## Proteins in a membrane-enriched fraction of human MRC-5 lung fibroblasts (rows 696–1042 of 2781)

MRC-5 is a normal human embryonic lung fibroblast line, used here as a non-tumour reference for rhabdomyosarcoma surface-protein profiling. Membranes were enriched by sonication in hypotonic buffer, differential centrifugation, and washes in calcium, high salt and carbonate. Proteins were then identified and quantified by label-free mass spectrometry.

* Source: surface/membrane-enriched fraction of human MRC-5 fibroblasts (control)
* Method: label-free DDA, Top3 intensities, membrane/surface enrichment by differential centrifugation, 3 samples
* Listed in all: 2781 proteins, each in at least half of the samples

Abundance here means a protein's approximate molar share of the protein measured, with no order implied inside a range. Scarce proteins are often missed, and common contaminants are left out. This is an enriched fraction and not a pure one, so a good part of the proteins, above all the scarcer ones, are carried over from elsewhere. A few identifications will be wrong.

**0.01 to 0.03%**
gene name,protein name,annotated in
ABHD12,Lysophosphatidylserine lipase ABHD12,endoplasmic reticulum
ACP2,Lysosomal acid phosphatase,lysosome
ACVR1,Activin receptor type-1,membrane
ADAM17,Disintegrin and metalloproteinase domain-containing protein 17,cell membrane
ADAM19,Disintegrin and metalloproteinase domain-containing protein 19,membrane
ALG5,Dolichyl-phosphate beta-glucosyltransferase,endoplasmic reticulum
AP2B1,AP-2 complex subunit beta,cell membrane and membrane
AP3D1,AP-3 complex subunit delta-1,cytoplasm and Golgi
AP3S1,AP-3 complex subunit sigma-1,Golgi and cytoplasmic vesicle membrane
APLP2,Amyloid beta precursor like protein 2,cell membrane and nucleus
APP,Amyloid-beta precursor protein,cell membrane and membrane
ARF6,ADP-ribosylation factor 6,cytoplasm and cytosol
ARHGDIA,Rho GDP-dissociation inhibitor 1,cytoplasm
ARL8A,ADP-ribosylation factor-like protein 8A,late endosome membrane and lysosome
ARPC4,Actin-related protein 2/3 complex subunit 4,cytoplasm and cytoskeleton
ATP11C,Phospholipid-transporting ATPase IG,cell membrane and endoplasmic reticulum
ATP13A3,Polyamine-transporting ATPase 13A3,recycling endosome membrane and early endosome membrane
ATP5F1C,"ATP synthase F(1) complex subunit gamma, mitochondrial",mitochondrion
ATP5ME,"ATP synthase F(0) complex subunit e, mitochondrial",mitochondrion
ATP5MK,"ATP synthase F(0) complex subunit k, mitochondrial",mitochondrion
ATP6V0A2,V-type proton ATPase 116 kDa subunit a 2,cell membrane and endosome membrane
ATP6V1G1,V-type proton ATPase subunit G 1,apical cell membrane
AUP1,Lipid droplet-regulating VLDL assembly factor AUP1,endoplasmic reticulum and lipid droplet
BET1,BET1 homolog,endoplasmic reticulum and Golgi
BET1L,BET1-like protein,Golgi
BICD2,Protein bicaudal D homolog 2,Golgi and cytoplasm
BRI3,Membrane protein BRI3,lysosome and cytoplasm
BRI3BP,BRI3-binding protein,mitochondrion
BTF3,Transcription factor BTF3,cytoplasm and nucleus
C1GALT1C1,C1GALT1-specific chaperone 1,membrane
CALCOCO1,Calcium-binding and coiled-coil domain-containing protein 1,cytoplasm and nucleus
CALCOCO2,Calcium-binding and coiled-coil domain-containing protein 2,cytoplasm and perinuclear region
CAND1,Cullin-associated NEDD8-dissociated protein 1,cytoplasm and nucleus
CAV2,Caveolin-2,nucleus and cytoplasm
CCAR2,Cell cycle and apoptosis regulator protein 2,nucleus and cytoplasm
CCT2,T-complex protein 1 subunit beta,cytoplasm
CCT4,T-complex protein 1 subunit delta,cytoplasm and melanosome
CCT6A,T-complex protein 1 subunit zeta,cytoplasm
CCT7,T-complex protein 1 subunit eta,cytoplasm
CCT8,T-complex protein 1 subunit theta,cytoplasm and cytoskeleton
CDCP1,CUB domain-containing protein 1,cell membrane and secreted
CDH2,Cadherin-2,cell membrane and sarcolemma
CDK4,Cyclin-dependent kinase 4,cytoplasm and nucleus
CEMIP2,Cell surface hyaluronidase CEMIP2,cell membrane
CHD3,Chromodomain-helicase-DNA-binding protein 3,nucleus and pml body
CHMP6,Charged multivesicular body protein 6,endomembrane system and endosome membrane
CHRM2,Muscarinic acetylcholine receptor M2,cell membrane and postsynaptic cell membrane
CLCN7,H(+)/Cl(-) exchange transporter 7,lysosome
CLIC1,Chloride intracellular channel protein 1,nucleus and cytoplasm
CLIC4,Chloride intracellular channel protein 4,cytoplasm and cytoskeleton
CNIH4,Protein cornichon homolog 4,membrane and endoplasmic reticulum
CNN2,Calponin-2,
COG2,Conserved oligomeric Golgi complex subunit 2,Golgi
COL13A1,Collagen alpha-1(XIII) chain,cell membrane and postsynaptic cell membrane
COPB1,Coatomer subunit beta,cytoplasm and Golgi
COX4I1,"Cytochrome c oxidase subunit 4 isoform 1, mitochondrial",mitochondrion
COX5B,"Cytochrome c oxidase subunit 5B, mitochondrial",mitochondrion
CPNE1,Copine-1,nucleus and cytoplasm
CTPS1,CTP synthase 1,cytoplasm and cytosol
CTSB,Cathepsin B,lysosome and melanosome
CYB5R1,NADH-cytochrome b5 reductase 1,membrane
CYP51A1,Lanosterol 14-alpha demethylase,endoplasmic reticulum and microsome membrane
DAAM2,Disheveled-associated activator of morphogenesis 2,
DCTN1,Dynactin subunit 1,cytoplasm and cytoskeleton
DDX3X,ATP-dependent RNA helicase DDX3X,cell membrane and nucleus
DDX5,Probable ATP-dependent RNA helicase DDX5,nucleus and nucleolus
DERL1,Derlin-1,endoplasmic reticulum
DHCR24,Delta(24)-sterol reductase,endoplasmic reticulum and Golgi
DHCR7,7-dehydrocholesterol reductase,endoplasmic reticulum
DNAJB4,DnaJ homolog subfamily B member 4,cytoplasm and cell membrane
DNAJB6,DnaJ homolog subfamily B member 6,cytoplasm and perinuclear region
DNAJC5,DnaJ homolog subfamily C member 5,cytoplasm and cytosol
DSTN,Destrin,
DYNC1I2,Cytoplasmic dynein 1 intermediate chain 2,cytoplasm and cytoskeleton
DYNLL1,"Dynein light chain 1, cytoplasmic",cytoplasm and cytoskeleton
EBP,"3-beta-hydroxysteroid-Delta(8),Delta(7)-isomerase",endoplasmic reticulum and nucleus
EEA1,Early endosome antigen 1,cytoplasm and early endosome membrane
EFNB1,Ephrin-B1,cell membrane and membrane raft
EI24,Etoposide-induced protein 2.4 homolog,nucleus and cytoplasm
EIF2S3/EIF2S3B,Eukaryotic translation initiation factor 2 subunit 3,cytoplasm and cytosol
EIF3B,Eukaryotic translation initiation factor 3 subunit B,cytoplasm and stress granule
EIF3E,Eukaryotic translation initiation factor 3 subunit E,cytoplasm and nucleus
EIF3M,Eukaryotic translation initiation factor 3 subunit M,cytoplasm
ELOVL1,Very long chain fatty acid elongase 1,endoplasmic reticulum
ENPP1,Ectonucleotide pyrophosphatase/phosphodiesterase family member 1,cell membrane and basolateral cell membrane
ERGIC2,Endoplasmic reticulum-Golgi intermediate compartment protein 2,endoplasmic reticulum and Golgi
ERGIC3,Endoplasmic reticulum-Golgi intermediate compartment protein 3,endoplasmic reticulum and Golgi
ERH,Enhancer of rudimentary homolog,nucleus
EZR,Ezrin,apical cell membrane and cell projection
FADS3,Fatty acid desaturase 3,endoplasmic reticulum
FAM114A1,Protein NOXP20,cytoplasm
FAM120A,Constitutive coactivator of PPAR-gamma-like protein 1,cytoplasm and cell membrane
FARP1,"FERM, ARHGEF and pleckstrin domain-containing protein 1",cell membrane and synapse
FARSA,Phenylalanine--tRNA ligase alpha subunit,cytoplasm
FASN,Fatty acid synthase,cytoplasm and melanosome
FCGRT,IgG receptor FcRn large subunit p51,cell membrane and endosome membrane
FLII,Protein flightless-1 homolog,nucleus and cytoplasm
FNDC3B,Fibronectin type III domain-containing protein 3B,membrane
FXR1,RNA-binding protein FXR1,cytoplasm and cytoplasmic ribonucleoprotein granule
GGCX,Vitamin K-dependent gamma-carboxylase,endoplasmic reticulum
GLT8D1,Glycosyltransferase 8 domain-containing protein 1,membrane
GNA13,Guanine nucleotide-binding protein subunit alpha-13,cell membrane and melanosome
GNAI1,Guanine nucleotide-binding protein G(i) subunit alpha-1,nucleus and cytoplasm
GNB4,Guanine nucleotide-binding protein subunit beta-4,
GNS,N-acetylglucosamine-6-sulfatase,lysosome
GOLGA5,Golgin subfamily A member 5,Golgi
GOLGA7,Golgin subfamily A member 7,Golgi
GPAA1,GPI-anchor transamidase component GPAA1,endoplasmic reticulum
GPR176,G-protein coupled receptor 176,cell membrane
GPRC5A,Retinoic acid-induced protein 3,cell membrane and cytoplasmic vesicle membrane
GPRC5B,G-protein coupled receptor family C group 5 member B,cell membrane and cytoplasmic vesicle membrane
GYPC,Glycophorin-C,cell membrane
H2AZ1/H2AZ2,Histone H2A.Z,nucleus and chromosome
HADHB,"Trifunctional enzyme subunit beta, mitochondrial",mitochondrion and endoplasmic reticulum
HIGD1A,"HIG1 domain family member 1A, mitochondrial",mitochondrion
HNRNPA1,Heterogeneous nuclear ribonucleoprotein A1,nucleus and cytoplasm
HNRNPA2B1,Heterogeneous nuclear ribonucleoproteins A2/B1,nucleus and nucleoplasm
HNRNPL,Heterogeneous nuclear ribonucleoprotein L,nucleus and nucleoplasm
HNRNPUL2,Heterogeneous nuclear ribonucleoprotein U-like protein 2,nucleus
HP1BP3,Heterochromatin protein 1-binding protein 3,nucleus and chromosome
HYOU1,Hypoxia up-regulated protein 1,endoplasmic reticulum
IFNGR1,Interferon gamma receptor 1,cell membrane
IGF2BP3,Insulin-like growth factor 2 mRNA-binding protein 3,nucleus and cytoplasm
ILF3,Interleukin enhancer-binding factor 3,nucleus and nucleolus
IPO5,Importin-5,cytoplasm and nucleus
IQGAP3,Ras GTPase-activating-like protein IQGAP3,
ITPRID2,Protein ITPRID2,cytoplasm
KIAA2013,Uncharacterized protein KIAA2013,membrane
KRAS,GTPase KRas,cell membrane and endomembrane system
KRTCAP2,Dolichyl-diphosphooligosaccharide--protein glycosyltransferase subunit KCP2,endoplasmic reticulum
LBR,Delta(14)-sterol reductase LBR,nucleus and endoplasmic reticulum
LDHB,L-lactate dehydrogenase B chain,cytoplasm and mitochondrion
LEMD2,LEM domain-containing protein 2,nucleus and cytoplasm
LETM1,Mitochondrial proton/calcium exchanger protein,mitochondrion
LRP12,Low-density lipoprotein receptor-related protein 12,membrane and coated pit
LRRC8C,Volume-regulated anion channel subunit LRRC8C,cell membrane and endoplasmic reticulum
MAGED1,Melanoma-associated antigen D1,cytoplasm and cell membrane
MAGED2,Melanoma-associated antigen D2,
MAN1B1,"Endoplasmic reticulum mannosyl-oligosaccharide 1,2-alpha-mannosidase",endoplasmic reticulum
MAP1A,Microtubule-associated protein 1A,cytoplasm and cytoskeleton
MAP1B,Microtubule-associated protein 1B,cytoplasm and cytoskeleton
MAP1LC3B/MAP1LC3B2,Microtubule-associated protein 1 light chain 3 beta,cytoplasmic vesicle and autophagosome membrane
MARCKSL1,MARCKS-related protein,cytoplasm and cytoskeleton
MCOLN1,Mucolipin-1,late endosome membrane and lysosome
MGAT5,"Alpha-1,6-mannosylglycoprotein 6-beta-N-acetylglucosaminyltransferase A",Golgi and secreted
MGST3,"Glutathione S-transferase 3, mitochondrial",mitochondrion
MIA3,Transport and Golgi organization protein 1 homolog,endoplasmic reticulum
MICAL1,[F-actin]-monooxygenase MICAL1,cytoplasm and cytoskeleton
MPDU1,Mannose-P-dolichol utilization defect 1 protein,membrane
MRGPRF,Mas-related G-protein coupled receptor member F,cell membrane
MTCH1,Mitochondrial carrier homolog 1,mitochondrion
MTOR,Serine/threonine-protein kinase mTOR,lysosome and endoplasmic reticulum
MYH10,Myosin-10,cell projection and lamellipodium
NACA,"Nascent polypeptide-associated complex subunit alpha, muscle-specific form",cytoplasm and nucleus
NAPA,Alpha-soluble NSF attachment protein,cell membrane
NBR1,Next to BRCA1 gene 1 protein,cytoplasm and cytoplasmic vesicle
NCKAP1,Nck-associated protein 1,cell membrane and cell projection
NECTIN2,Nectin-2,cell membrane
NECTIN3,Nectin-3,cell membrane and postsynaptic cell membrane
NOMO2/NOMO3,BOS complex subunit NOMO2,endoplasmic reticulum
NRAS,GTPase NRas,cell membrane and Golgi
NRSN2,Neurensin-2,membrane
NUCB1,Nucleobindin-1,Golgi and cytoplasm
ORMDL1,ORM1-like protein 1,endoplasmic reticulum
OSMR,Oncostatin-M-specific receptor subunit beta,membrane
PALLD,Palladin,cytoplasm and cytoskeleton
PARP1,Poly [ADP-ribose] polymerase 1,chromosome and nucleus
PGK1,Phosphoglycerate kinase 1,cytoplasm and cytosol
PLP2,Proteolipid protein 2,membrane
PLSCR3,Phospholipid scramblase 3,mitochondrion and nucleus
PLXNA3,Plexin-A3,cell membrane
PPP2R1A,Serine/threonine-protein phosphatase 2A 65 kDa regulatory subunit A alpha isoform,cytoplasm and nucleus
PRNP,Major prion protein,cell membrane and Golgi
PSEN1,Presenilin-1,endoplasmic reticulum and Golgi
PTBP1,Polypyrimidine tract-binding protein 1,nucleus
PTDSS1,Phosphatidylserine synthase 1,endoplasmic reticulum
PTPN23,Tyrosine-protein phosphatase non-receptor type 23,nucleus and cytoplasm
PTPRF,Receptor-type tyrosine-protein phosphatase F,membrane
PTPRG,Receptor-type tyrosine-protein phosphatase gamma,membrane
PTPRS,Receptor-type tyrosine-protein phosphatase S,cell membrane and cell projection
PTRH2,"Peptidyl-tRNA hydrolase 2, mitochondrial",mitochondrion
RAB2B,Ras-related protein Rab-2B,cell membrane and endoplasmic reticulum
RAB31,Ras-related protein Rab-31,Golgi and early endosome
RAB39A,Ras-related protein Rab-39A,cell membrane and cytoplasmic vesicle
RAN,GTP-binding nuclear protein Ran,nucleus and cytoplasm
RAP2C,Ras-related protein Rap-2c,cytoplasm and recycling endosome membrane
RDH14,Retinol dehydrogenase 14,
REEP5,Receptor expression-enhancing protein 5,endoplasmic reticulum and sarcoplasmic reticulum membrane
RHOB,Rho-related GTP-binding protein RhoB,late endosome membrane and cell membrane
RNF13,E3 ubiquitin-protein ligase RNF13,endoplasmic reticulum and late endosome membrane
RP2,Protein XRP2,cell membrane and cell projection
RPL22,Large ribosomal subunit protein eL22,cytoplasm
RPL23A,Large ribosomal subunit protein uL23,cytoplasm and nucleus
RPL37A,Large ribosomal subunit protein eL43,cytoplasm
RPL38,Large ribosomal subunit protein eL38,cytoplasm
RPS10,Small ribosomal subunit protein eS10,cytoplasm and nucleus
RPS12,Small ribosomal subunit protein eS12,cytoplasm and nucleus
RPS27L,Ribosomal protein eS27-like,
RPS28,Small ribosomal subunit protein eS28,cytoplasm and cytosol
RTN3,Reticulon-3,endoplasmic reticulum and Golgi
S100A10,Protein S100-A10,
S100A11,Protein S100-A11,cytoplasm and nucleus
S100A6,Protein S100-A6,nucleus and cytoplasm
SCD,Stearoyl-CoA desaturase,endoplasmic reticulum
SCFD1,Sec1 family domain-containing protein 1,cytoplasm and endoplasmic reticulum
SCRIB,Protein scribble homolog,cell membrane and cell junction
SEC11A,Signal peptidase complex catalytic subunit SEC11A,endoplasmic reticulum
SEC13,Protein SEC13 homolog,cytoplasmic vesicle and copii-coated vesicle membrane
SEC23IP,SEC23-interacting protein,cytoplasmic vesicle and copii-coated vesicle membrane
SEC31A,Protein transport protein Sec31A,cytoplasm and cytoplasmic vesicle
SEC61B,Protein transport protein Sec61 subunit beta,endoplasmic reticulum
SEC62,Translocation protein SEC62,endoplasmic reticulum
SEPTIN11,Septin-11,cytoplasm and cytoskeleton
SEPTIN7,Septin-7,cytoplasm and chromosome
SFPQ,"Splicing factor, proline- and glutamine-rich",nucleus and cytoplasm
SGCA,Alpha-sarcoglycan,cell membrane and sarcolemma
SGCD,Delta-sarcoglycan,cell membrane and sarcolemma
SGPL1,Sphingosine-1-phosphate lyase 1,endoplasmic reticulum
SH3BP4,SH3 domain-binding protein 4,membrane and clathrin-coated pit
SHC1,SHC-transforming protein 1,cytoplasm and cell junction
SLC25A24,Mitochondrial adenyl nucleotide antiporter SLC25A24,mitochondrion
SLC30A1,Proton-coupled zinc antiporter SLC30A1,cell membrane and basolateral cell membrane
SLC38A10,Solute carrier family 38 member 10,membrane
SLC38A4,Sodium-coupled neutral amino acid transporter 4,cell membrane and cell projection
SLC7A1,High affinity cationic amino acid transporter 1,cell membrane
SLC7A5,Large neutral amino acids transporter small subunit 1,apical cell membrane and cell membrane
SNRPD1,Small nuclear ribonucleoprotein Sm D1,cytoplasm and cytosol
SNRPD3,Small nuclear ribonucleoprotein Sm D3,cytoplasm and cytosol
SNX17,Sorting nexin-17,cytoplasm and early endosome
SNX3,Sorting nexin-3,early endosome and cytoplasmic vesicle
SPART,Spartin,cytoplasm and midbody
SPRYD7,SPRY domain-containing protein 7,
STBD1,Starch-binding domain-containing protein 1,preautophagosomal structure membrane and endoplasmic reticulum
STK36,Serine/threonine-protein kinase 36,cytoplasm and nucleus
STX5,Syntaxin-5,endoplasmic reticulum and Golgi
SUN2,SUN domain-containing protein 2,nucleus and endosome membrane
TAGLN,Transgelin,cytoplasm
TAPBP,Tapasin,endoplasmic reticulum
TARDBP,TAR DNA-binding protein 43,nucleus and cytoplasm
TCIRG1,V-type proton ATPase 116 kDa subunit a 3,membrane
TCP1,T-complex protein 1 subunit alpha,cytoplasm and cytosol
TMED2,Transmembrane emp24 domain-containing protein 2,cytoplasmic vesicle membrane and cytoplasmic vesicle
TMEM123,Porimin,membrane
TMEM161A,Transmembrane protein 161A,membrane
TMEM192,Transmembrane protein 192,lysosome and late endosome
TMEM245,Transmembrane protein 245,membrane
TMEM87A,Transmembrane protein 87A,cell membrane and Golgi
TNFRSF10D,Tumor necrosis factor receptor superfamily member 10D,membrane
TNFRSF12A,Tumor necrosis factor receptor superfamily member 12A,membrane
TNFRSF19,Tumor necrosis factor receptor superfamily member 19,membrane
TNNI1,"Troponin I, slow skeletal muscle",
TNPO1,Transportin-1,cytoplasm and nucleus
TOLLIP,Toll-interacting protein,cytoplasm and endosome
TOM1,Target of Myb1 membrane trafficking protein,cytoplasm and endosome membrane
TOMM40,Mitochondrial import receptor subunit TOM40 homolog,mitochondrion
TOMM70,Mitochondrial import receptor subunit TOM70,mitochondrion
TPM3,Tropomyosin alpha-3 chain,cytoplasm and cytoskeleton
TPP1,Tripeptidyl-peptidase 1,lysosome and melanosome
TRPM4,Transient receptor potential cation channel subfamily M member 4,cell membrane and endoplasmic reticulum
UBE2J1,Ubiquitin-conjugating enzyme E2 J1,endoplasmic reticulum
UBXN4,UBX domain-containing protein 4,endoplasmic reticulum and nucleus
VANGL1,Vang-like protein 1,cell membrane
VMA21,Vacuolar ATPase assembly integral membrane protein VMA21,endoplasmic reticulum and cytoplasmic vesicle
VTA1,Vacuolar protein sorting-associated protein VTA1 homolog,cytoplasm and endosome membrane
VTI1A,Vesicle transport through interaction with t-SNAREs homolog 1A,cytoplasmic vesicle and Golgi
WDR1,WD repeat-containing protein 1,cytoplasm and cytoskeleton
WLS,Protein wntless homolog,Golgi and cytoplasmic vesicle membrane
XRCC6,X-ray repair cross-complementing protein 6,nucleus and chromosome
YWHAG,14-3-3 protein gamma,cytoplasm and cytosol
ZBTB14,Zinc finger and BTB domain-containing protein 14,nucleus
ZDHHC20,Palmitoyltransferase ZDHHC20,Golgi and cell membrane
ZDHHC5,Palmitoyltransferase ZDHHC5,cell membrane and synapse
ZFPL1,Zinc finger protein-like 1,Golgi

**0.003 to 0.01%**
gene,description,annotated in
ABCF2,ATP-binding cassette sub-family F member 2,
ACTN1,Alpha-actinin-1,cytoplasm and cytoskeleton
ACTR2,Actin-related protein 2,cytoplasm and cytoskeleton
AGPS,"Alkyldihydroxyacetonephosphate synthase, peroxisomal",peroxisome
ALG1,Chitobiosyldiphosphodolichol beta-mannosyltransferase,endoplasmic reticulum
ANP32B,Acidic leucine-rich nuclear phosphoprotein 32 family member B,nucleus and cytoplasm
AP1G1,AP-1 complex subunit gamma-1,Golgi and cytoplasmic vesicle
ARL1,ADP-ribosylation factor-like protein 1,Golgi and membrane
ARL15,ADP-ribosylation factor-like protein 15,
ATP6AP2,Renin receptor,endoplasmic reticulum and lysosome
ATP6V1C1,V-type proton ATPase subunit C 1,cytoplasmic vesicle and secretory vesicle
ATP6V1D,V-type proton ATPase subunit D,membrane and cytoplasmic vesicle
ATRN,Attractin,cell membrane and secreted
CAD,Multifunctional protein CAD,cytoplasm and nucleus
CAP1,Adenylyl cyclase-associated protein 1,cell membrane
CD99,CD99 antigen,membrane
CDIPT,CDP-diacylglycerol--inositol 3-phosphatidyltransferase,endoplasmic reticulum and cell membrane
COX5A,"Cytochrome c oxidase subunit 5A, mitochondrial",mitochondrion
DDX1,ATP-dependent RNA helicase DDX1,nucleus and cytoplasm
EIF2S1,Eukaryotic translation initiation factor 2 subunit 1,cytoplasm and stress granule
ELOVL5,Very long chain fatty acid elongase 5,endoplasmic reticulum and cell projection
EPRS1,Bifunctional glutamate/proline--tRNA ligase,cytoplasm and cytosol
EVA1A,Protein eva-1 homolog A,endoplasmic reticulum and lysosome
GAK,Cyclin-G-associated kinase,cytoplasm and perinuclear region
GALNT6,Polypeptide N-acetylgalactosaminyltransferase 6,Golgi
GBF1,Golgi-specific brefeldin A-resistance guanine nucleotide exchange factor 1,Golgi and endoplasmic reticulum
GET3,ATPase GET3,cytoplasm and endoplasmic reticulum
GLIPR2,Golgi-associated plant pathogenesis-related protein 1,Golgi
GOLM1,Golgi membrane protein 1,Golgi
GOLM2,Protein GOLM2,membrane
GOSR1,Golgi SNAP receptor complex member 1,Golgi
GSTP1,Glutathione S-transferase P,cytoplasm and mitochondrion
HNRNPH2,Heterogeneous nuclear ribonucleoprotein H2,nucleus and nucleoplasm
HNRNPH3,Heterogeneous nuclear ribonucleoprotein H3,nucleus
HS2ST1,Heparan sulfate 2-O-sulfotransferase 1,Golgi
IGF2BP1,Insulin-like growth factor 2 mRNA-binding protein 1,nucleus and cytoplasm
KCT2,Keratinocyte-associated transmembrane protein 2,membrane
LAMTOR5,Ragulator complex protein LAMTOR5,lysosome and cytoplasm
MAN1A2,"Mannosyl-oligosaccharide 1,2-alpha-mannosidase IB",Golgi
MAP2K2,Dual specificity mitogen-activated protein kinase kinase 2,cytoplasm and membrane
MARVELD1,MARVEL domain-containing protein 1,cell membrane and cytoplasm
MTHFD1,"C-1-tetrahydrofolate synthase, cytoplasmic",cytoplasm
MYLK,"Myosin light chain kinase, smooth muscle",cytoplasm and cell projection
NDUFB4,NADH dehydrogenase [ubiquinone] 1 beta subcomplex subunit 4,mitochondrion
NDUFB5,"NADH dehydrogenase [ubiquinone] 1 beta subcomplex subunit 5, mitochondrial",mitochondrion
NSMCE2,E3 SUMO-protein ligase NSE2,nucleus and chromosome
NTM,Neurotrimin,cell membrane
PELP1,"Proline-, glutamic acid- and leucine-rich protein 1",nucleus and nucleolus
PIGK,GPI-anchor transamidase,endoplasmic reticulum
PLOD1,"Procollagen-lysine,2-oxoglutarate 5-dioxygenase 1",rough endoplasmic reticulum membrane
PLOD2,"Procollagen-lysine,2-oxoglutarate 5-dioxygenase 2",rough endoplasmic reticulum membrane
PRPF8,Pre-mRNA-processing-splicing factor 8,nucleus
PTPN1,Tyrosine-protein phosphatase non-receptor type 1,endoplasmic reticulum
RAB11A,Ras-related protein Rab-11A,cell membrane and endosome membrane
RTCB,RNA-splicing ligase RtcB homolog,nucleus and cytoplasm
SELENOI,Ethanolaminephosphotransferase 1,endoplasmic reticulum
SLC12A9,Solute carrier family 12 member 9,cell membrane and lysosome
SLC17A5,Sialin,basolateral cell membrane and cytoplasmic vesicle
SPRY4,Protein sprouty homolog 4,cytoplasm and cell projection
STX10,Syntaxin-10,Golgi
STX18,Syntaxin-18,endoplasmic reticulum and Golgi
TAGLN2,Transgelin-2,
TM9SF1,Transmembrane 9 superfamily member 1,lysosome and cytoplasmic vesicle
TMED1,Transmembrane emp24 domain-containing protein 1,cell membrane and endoplasmic reticulum
TMED5,Transmembrane emp24 domain-containing protein 5,endoplasmic reticulum and Golgi
TMEM184C,Transmembrane protein 184C,membrane
TNFRSF1A,Tumor necrosis factor receptor superfamily member 1A,cell membrane and Golgi
TRAPPC1,Trafficking protein particle complex subunit 1,Golgi and endoplasmic reticulum
TSPAN5,Tetraspanin-5,cell membrane
TUBA4A,Tubulin alpha-4A chain,cytoplasm and cytoskeleton
TUFM,"Elongation factor Tu, mitochondrial",mitochondrion
YES1,Tyrosine-protein kinase Yes,cell membrane and cytoplasm
YIPF2,Protein YIPF2,Golgi and late endosome membrane
ZYX,Zyxin,cytoplasm and cytoskeleton